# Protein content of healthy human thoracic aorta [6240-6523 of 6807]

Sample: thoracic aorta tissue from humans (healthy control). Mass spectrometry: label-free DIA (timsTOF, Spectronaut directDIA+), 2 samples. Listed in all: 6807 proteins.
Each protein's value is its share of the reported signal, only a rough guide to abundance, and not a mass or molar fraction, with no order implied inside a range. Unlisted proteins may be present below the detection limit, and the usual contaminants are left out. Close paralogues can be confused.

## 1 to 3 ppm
gene name	accession	protein
ABCA2	Q9BZC7	ATP-binding cassette sub-family A member 2
ABCA5	Q8WWZ7	Cholesterol transporter ABCA5
ABI3	Q9P2A4	ABI gene family member 3
ACBD6	Q9BR61	Acyl-CoA-binding domain-containing protein 6
ACKR3	P25106	Atypical chemokine receptor 3
ACOT8	O14734	Acyl-coenzyme A thioesterase 8
ACP3	P15309	Prostatic acid phosphatase
ACVR1C	Q8NER5	Activin receptor type-1C
ADAP1	O75689	Arf-GAP with dual PH domain-containing protein 1
ADCYAP1R1	P41586	Pituitary adenylate cyclase-activating polypeptide type I receptor
AFAP1L2	Q8N4X5	Actin filament-associated protein 1-like 2
AKAP9	A0A0A0MRF6	A-kinase anchoring protein 9
AKT1S1	Q96B36	Proline-rich AKT1 substrate 1
ALKBH4	Q9NXW9	Alpha-ketoglutarate-dependent dioxygenase alkB homolog 4
ALS2	Q96Q42	Alsin
AMIGO2	Q86SJ2	Amphoterin-induced protein 2
AMPH	P49418	Amphiphysin
ANGPT1	Q15389	Angiopoietin-1
ANKRD13D	Q6ZTN6	Ankyrin repeat domain-containing protein 13D
ANKRD35	Q8N283	Ankyrin repeat domain-containing protein 35
APLNR	P35414	Apelin receptor
ARHGAP25	P42331	Rho GTPase-activating protein 25
ARHGEF28	Q8N1W1	Rho guanine nucleotide exchange factor 28
ARL6IP4	Q66PJ3	ADP-ribosylation factor-like protein 6-interacting protein 4
ARMC9	Q7Z3E5	LisH domain-containing protein ARMC9
ATXN1	P54253	Ataxin-1
BBS9	Q3SYG4	Protein PTHB1
BBX	Q8WY36	HMG box transcription factor BBX
BCL2L13	Q9BXK5	Bcl-2-like protein 13
BIN2	Q9UBW5	Bridging integrator 2
BIRC6	Q9NR09	Dual E2 ubiquitin-conjugating enzyme/E3 ubiquitin-protein ligase BIRC6
BMPER	Q8N8U9	BMP-binding endothelial regulator protein
BPTF	Q12830	Nucleosome-remodeling factor subunit BPTF
BRAP	Q7Z569	BRCA1-associated protein
BTAF1	O14981	TATA-binding protein-associated factor 172
BTK	Q06187	Tyrosine-protein kinase BTK
BTN3A1	O00481	Butyrophilin subfamily 3 member A1
C1orf43	Q9BWL3	Protein C1orf43
C6orf89	Q6UWU4	Bombesin receptor-activated protein C6orf89
C7orf25	Q9BPX7	UPF0415 protein C7orf25
CABLES1	Q8TDN4	CDK5 and ABL1 enzyme substrate 1
CACHD1	Q5VU97	VWFA and cache domain-containing protein 1
CACNB2	A0A087WVX5	Voltage-dependent L-type calcium channel subunit beta-2
CAPNS2	Q96L46	Calpain small subunit 2
CBX7	O95931	Chromobox protein homolog 7
CCDC69	A6NI79	Coiled-coil domain-containing protein 69
CCM2	Q9BSQ5	Cerebral cavernous malformations 2 protein
CDC123	O75794	Translation initiation factor eIF2 assembly protein
CDC42EP4	Q9H3Q1	Cdc42 effector protein 4
CDK16	H0YAZ9	Cyclin dependent kinase 16
CDK5RAP2	Q96SN8	CDK5 regulatory subunit-associated protein 2
CHAD	O15335	Chondroadherin
CHAMP1	Q96JM3	Chromosome alignment-maintaining phosphoprotein 1
CHI3L1	P36222	Chitinase-3-like protein 1
CHI3L2	Q15782	Chitinase-3-like protein 2
CLEC10A	Q8IUN9	C-type lectin domain family 10 member A
CLEC5A	Q9NY25	C-type lectin domain family 5 member A
CMTM6	Q9NX76	CKLF-like MARVEL transmembrane domain-containing protein 6
CNOT11	Q9UKZ1	CCR4-NOT transcription complex subunit 11
COMMD10	Q9Y6G5	COMM domain-containing protein 10
COX7A1	P24310	Cytochrome c oxidase subunit 7A1, mitochondrial
CRPPA	A4D126	D-ribitol-5-phosphate cytidylyltransferase
CRTC3	Q6UUV7	CREB-regulated transcription coactivator 3
CRYBG1	Q9Y4K1	Beta/gamma crystallin domain-containing protein 1
CTH	P32929	Cystathionine gamma-lyase
CTSV	O60911	Cathepsin L2
CWC15	Q9P013	Spliceosome-associated protein CWC15 homolog
CWC27	A0A8I5KP46	Spliceosome-associated protein CWC27 homolog
CXXC1	Q9P0U4	CXXC-type zinc finger protein 1
DBH	P09172	Dopamine beta-hydroxylase
DDX47	Q9H0S4	Probable ATP-dependent RNA helicase DDX47
DDX54	Q8TDD1	ATP-dependent RNA helicase DDX54
DDX56	Q9NY93	Probable ATP-dependent RNA helicase DDX56
DGKZ	Q13574	Diacylglycerol kinase zeta
DIDO1	Q9BTC0	Death-inducer obliterator 1
DLG5	Q8TDM6	Disks large homolog 5
DNAJB5	O75953	DnaJ homolog subfamily B member 5
DNMT1	P26358	DNA (cytosine-5)-methyltransferase 1
DTNBP1	Q96EV8	Dysbindin
DYNLL2	Q96FJ2	Dynein light chain 2, cytoplasmic
EBNA1BP2	Q99848	Probable rRNA-processing protein EBP2
EDEM3	Q9BZQ6	ER degradation-enhancing alpha-mannosidase-like protein 3
EED	O75530	Polycomb protein EED
EFCAB14	O75071	EF-hand calcium-binding domain-containing protein 14
EHMT1	Q9H9B1	Histone-lysine N-methyltransferase EHMT1
EIF2AK4	Q9P2K8	eIF-2-alpha kinase GCN2
ENTPD5	O75356	Nucleoside diphosphate phosphatase ENTPD5
EPHA2	P29317	Ephrin type-A receptor 2
EPHA4	P54764	Ephrin type-A receptor 4
EPPK1	P58107	Epiplakin
ERCC3	P19447	General transcription and DNA repair factor IIH helicase/translocase subunit XPB
EVI5L	Q96CN4	EVI5-like protein
F8	P00451	Coagulation factor VIII
FADS3	Q9Y5Q0	Fatty acid desaturase 3
FAM107B	Q9H098	Protein FAM107B
FBH1	Q8NFZ0	F-box DNA helicase 1
FBXO21	O94952	F-box only protein 21
FGGY	Q96C11	FGGY carbohydrate kinase domain-containing protein
FKBP14	Q9NWM8	Peptidyl-prolyl cis-trans isomerase FKBP14
FTCD	O95954	Formimidoyltransferase-cyclodeaminase
G6PC3	Q9BUM1	Glucose-6-phosphatase 3
GALNT16	Q8N428	Polypeptide N-acetylgalactosaminyltransferase 16
GATAD2A	Q86YP4	Transcriptional repressor p66-alpha
GDF6	Q6KF10	Growth/differentiation factor 6
GEMIN4	P57678	Gem-associated protein 4
GLYCTK	Q8IVS8	Glycerate kinase
GNE	Q9Y223	Bifunctional UDP-N-acetylglucosamine 2-epimerase/N-acetylmannosamine kinase
GPX7	Q96SL4	Glutathione peroxidase 7
GTF2H3	Q13889	General transcription factor IIH subunit 3
GUCY1A2	P33402	Guanylate cyclase soluble subunit alpha-2
GXYLT1	Q4G148	Glucoside xylosyltransferase 1
HEATR5B	Q9P2D3	HEAT repeat-containing protein 5B
HERC2	O95714	E3 ubiquitin-protein ligase HERC2
HGH1	Q9BTY7	Protein HGH1 homolog
HINT2	Q9BX68	Adenosine 5'-monophosphoramidase HINT2
HPS5	Q9UPZ3	BLOC-2 complex member HPS5
HS6ST1	O60243	Heparan-sulfate 6-O-sulfotransferase 1
IFT56	A0AVF1	Intraflagellar transport protein 56
IFT81	Q8WYA0	Intraflagellar transport protein 81 homolog
IFT88	Q13099	Intraflagellar transport protein 88 homolog
IGHV1-24	A0A0C4DH33	Immunoglobulin heavy variable 1-24
IKBKG	Q9Y6K9	NF-kappa-B essential modulator
INPP5F	Q9Y2H2	Phosphatidylinositide phosphatase SAC2
INTS2	Q9H0H0	Integrator complex subunit 2
INTS4	A0A8V8TLR7	Integrator complex subunit 4
INTS6	Q9UL03	Integrator complex subunit 6
ISCA2	Q86U28	Iron-sulfur cluster assembly 2 homolog, mitochondrial
ITPRIP	Q8IWB1	Inositol 1,4,5-trisphosphate receptor-interacting protein
JMJD6	Q6NYC1	Bifunctional arginine demethylase and lysyl-hydroxylase JMJD6
KCNAB1	Q14722	Voltage-gated potassium channel subunit beta-1
KCTD7	Q96MP8	BTB/POZ domain-containing protein KCTD7
KDELR3	O43731	ER lumen protein-retaining receptor 3
LARP7	Q4G0J3	La-related protein 7
LAYN	Q6UX15	Layilin
LDB1	Q86U70	LIM domain-binding protein 1
LRRC1	Q9BTT6	Leucine-rich repeat-containing protein 1
MBOAT1	Q6ZNC8	Membrane-bound glycerophospholipid O-acyltransferase 1
MCEE	Q96PE7	Methylmalonyl-CoA epimerase, mitochondrial
MGAM	O43451	Maltase-glucoamylase
MIB2	Q96AX9	E3 ubiquitin-protein ligase MIB2
MIEN1	Q9BRT3	Migration and invasion enhancer 1
MIX23	Q4VC31	Protein MIX23
MMP12	P39900	Macrophage metalloelastase
MNAT1	P51948	CDK-activating kinase assembly factor MAT1
MOB3C	Q70IA8	MOB kinase activator 3C
MORC3	Q14149	MORC family CW-type zinc finger protein 3
MOV10	Q9HCE1	Helicase MOV-10
MRPS17	Q9Y2R5	Small ribosomal subunit protein uS17m
MS4A1	P11836	B-lymphocyte antigen CD20
MSH3	P20585	DNA mismatch repair protein Msh3
MTHFR	P42898	Methylenetetrahydrofolate reductase (NADPH)
MYOM1	P52179	Myomesin-1
NAA35	Q5VZE5	N-alpha-acetyltransferase 35, NatC auxiliary subunit
NADK	O95544	NAD kinase
NAGPA	Q9UK23	N-acetylglucosamine-1-phosphodiester alpha-N-acetylglucosaminidase
NBEAL1	Q6ZS30	Neurobeachin-like protein 1
NDUFAF6	Q330K2	NADH dehydrogenase (ubiquinone) complex I, assembly factor 6
NEFM	P07197	Neurofilament medium polypeptide
NELFE	P18615	Negative elongation factor E
NFAT5	O94916	Nuclear factor of activated T-cells 5
NFATC4	Q14934	Nuclear factor of activated T-cells, cytoplasmic 4
NKIRAS1	Q9NYS0	NF-kappa-B inhibitor-interacting Ras-like protein 1
NOL6	Q9H6R4	Nucleolar protein 6
NOP9	Q86U38	Nucleolar protein 9
NOS1AP	O75052	Carboxyl-terminal PDZ ligand of neuronal nitric oxide synthase protein
NSMCE1	Q8WV22	Non-structural maintenance of chromosomes element 1 homolog
NT5DC2	Q9H857	5'-nucleotidase domain-containing protein 2
NTRK3	Q16288	NT-3 growth factor receptor
NUDT12	Q9BQG2	NAD-capped RNA hydrolase NUDT12
NUDT6	P53370	Nucleoside diphosphate-linked moiety X motif 6
OGFOD3	Q6PK18	2-oxoglutarate and iron-dependent oxygenase domain-containing protein 3
ORC5	O43913	Origin recognition complex subunit 5
OXNAD1	Q96HP4	Oxidoreductase NAD-binding domain-containing protein 1
PAXBP1	Q9Y5B6	PAX3- and PAX7-binding protein 1
PDE8A	O60658	High affinity cAMP-specific and IBMX-insensitive 3',5'-cyclic phosphodiesterase 8A
PDZD8	Q8NEN9	PDZ domain-containing protein 8
PEBP4	Q96S96	Phosphatidylethanolamine-binding protein 4
PGS1	Q32NB8	CDP-diacylglycerol--glycerol-3-phosphate 3-phosphatidyltransferase, mitochondrial
PHACTR2	O75167	Phosphatase and actin regulator 2
PIGO	Q8TEQ8	GPI ethanolamine phosphate transferase 3, catalytic subunit
PIGQ	Q9BRB3	Phosphatidylinositol N-acetylglucosaminyltransferase subunit Q
PLA2G15	Q8NCC3	Lysosomal phospholipase A and acyltransferase
PLA2G4C	Q9UP65	Cytosolic phospholipase A2 gamma
PLCXD1	Q9NUJ7	PI-PLC X domain-containing protein 1
PMM1	Q92871	Phosphomannomutase 1
POLB	P06746	DNA polymerase beta
POLE3	Q9NRF9	DNA polymerase epsilon subunit 3
POLR2C	P19387	DNA-directed RNA polymerase II subunit RPB3
POLR3B	Q9NW08	DNA-directed RNA polymerase III subunit RPC2
PPCDC	Q96CD2	Phosphopantothenoylcysteine decarboxylase
PPFIA2	O75334	Liprin-alpha-2
PPHLN1	Q8NEY8	Periphilin-1
PPM1M	Q96MI6	Protein phosphatase 1M
PPP3R1	P63098	Calcineurin subunit B type 1
PRKAR1B	H7BYW5	Protein kinase cAMP-dependent type I regulatory subunit beta
PRSS35	Q8N3Z0	Inactive serine protease 35
PSMG3	Q9BT73	Proteasome assembly chaperone 3
PTAFR	P25105	Platelet-activating factor receptor
PTK2B	Q14289	Protein-tyrosine kinase 2-beta
QTRT2	Q9H974	Queuine tRNA-ribosyltransferase accessory subunit 2
RABEPK	Q7Z6M1	Rab9 effector protein with kelch motifs
RAPGEF1	Q13905	Rap guanine nucleotide exchange factor 1
RARRES1	P49788	Retinoic acid receptor responder protein 1
RBM28	Q9NW13	RNA-binding protein 28
RBP2	P50120	Retinol-binding protein 2
RMDN2	Q96LZ7	Regulator of microtubule dynamics protein 2
RNASEL	Q05823	2-5A-dependent ribonuclease
RNF146	Q9NTX7	E3 ubiquitin-protein ligase RNF146
RNF149	Q8NC42	E3 ubiquitin-protein ligase RNF149
RPF2	Q9H7B2	Ribosome production factor 2 homolog
RPRD2	Q5VT52	Regulation of nuclear pre-mRNA domain-containing protein 2
RRM1	P23921	Ribonucleoside-diphosphate reductase large subunit
RSBN1	Q5VWQ0	Lysine-specific demethylase 9
RTL8C	A6ZKI3	Retrotransposon Gag-like protein 8C
RUFY3	Q7L099	Protein RUFY3
RXRB	P28702	Retinoic acid receptor RXR-beta
SAMD1	Q6SPF0	Sterile alpha motif domain-containing protein 1
SAP30BP	Q9UHR5	SAP30-binding protein
SCAI	Q8N9R8	Protein SCAI
SCARF1	Q14162	Scavenger receptor class F member 1
SELENON	Q9NZV5	Selenoprotein N
SERPINB10	P48595	Serpin B10
SETMAR	Q53H47	Histone-lysine N-methyltransferase SETMAR
SH3BGR	P55822	SH3 domain-binding glutamic acid-rich protein
SIPA1L1	O43166	Signal-induced proliferation-associated 1-like protein 1
SLC30A6	Q6NXT4	Zinc transporter 6
SLC5A6	Q9Y289	Sodium-dependent multivitamin transporter
SMC4	Q9NTJ3	Structural maintenance of chromosomes protein 4
SMPD1	P17405	Sphingomyelin phosphodiesterase
SPON2	Q9BUD6	Spondin-2
SSBP2	P81877	Single-stranded DNA-binding protein 2
STAU2	Q9NUL3	Double-stranded RNA-binding protein Staufen homolog 2
STON2	Q8WXE9	Stonin-2
SUGP2	Q8IX01	SURP and G-patch domain-containing protein 2
SYT15/SYT15B	Q9BQS2	Synaptotagmin-15
SZRD1	Q7Z422	SUZ RNA-binding domain-containing
TASOR	Q9UK61	Protein TASOR
TIMP4	Q99727	Metalloproteinase inhibitor 4
TLE1/TLE4	Q04724	Transducin-like enhancer protein 1
TLR8	Q9NR97	Toll-like receptor 8
TM2D1	Q9BX74	TM2 domain-containing protein 1
TMA16	Q96EY4	Translation machinery-associated protein 16
TMEM130	Q8N3G9	Transmembrane protein 130
TMEM161A	Q9NX61	Transmembrane protein 161A
TMEM259	Q4ZIN3	Membralin
TNIP1	Q15025	TNFAIP3-interacting protein 1
TNRC6B	Q9UPQ9	Trinucleotide repeat-containing gene 6B protein
TOMM34	Q15785	Mitochondrial import receptor subunit TOM34
TOP3B	O95985	DNA topoisomerase 3-beta-1
TPK1	Q9H3S4	Thiamine pyrophosphokinase 1
TRAF1	Q13077	TNF receptor-associated factor 1
TREX1	Q9NSU2	Three-prime repair exonuclease 1
TRIM33	Q9UPN9	E3 ubiquitin-protein ligase TRIM33
TRIM36	Q9NQ86	E3 ubiquitin-protein ligase TRIM36
TSR1	Q2NL82	Pre-rRNA-processing protein TSR1 homolog
TTC28	Q96AY4	Tetratricopeptide repeat protein 28
TTC8	Q8TAM2	Tetratricopeptide repeat protein 8
TXNL4A	P83876	Thioredoxin-like protein 4A
UBE2F	Q969M7	NEDD8-conjugating enzyme UBE2F
UBE3B	Q7Z3V4	Ubiquitin-protein ligase E3B
UHRF2	Q96PU4	E3 ubiquitin-protein ligase UHRF2
UNC13D	Q70J99	Protein unc-13 homolog D
USP3	Q9Y6I4	Ubiquitin carboxyl-terminal hydrolase 3
UTP15	Q8TED0	U3 small nucleolar RNA-associated protein 15 homolog
VNN1	O95497	Pantetheinase
VPS13D	Q5THJ4	Intermembrane lipid transfer protein VPS13D
VPS37A	Q8NEZ2	Vacuolar protein sorting-associated protein 37A
WDR4	P57081	tRNA (guanine-N(7)-)-methyltransferase non-catalytic subunit WDR4
WDR41	H0YAA3	WD repeat domain 41
WDR89	Q96FK6	WD repeat-containing protein 89
WDTC1	Q8N5D0	WD and tetratricopeptide repeats protein 1
WIZ	O95785	Protein Wiz
WNT11	O96014	Protein Wnt-11
WNT5B	Q9H1J7	Protein Wnt-5b
WNT9A	O14904	Protein Wnt-9a
WSCD1	Q658N2	Sialate:O-sulfotransferase 1
XRCC4	Q13426	DNA repair protein XRCC4
XYLB	O75191	Xylulose kinase
YTHDF1	Q9BYJ9	YTH domain-containing family protein 1
ZDHHC24	Q6UX98	Probable palmitoyltransferase ZDHHC24
ZEB2	O60315	Zinc finger E-box-binding homeobox 2
ZMYM2	Q9UBW7	Zinc finger MYM-type protein 2
ZNF598	Q86UK7	E3 ubiquitin-protein ligase ZNF598
ZYG11B	Q9C0D3	Protein zyg-11 homolog B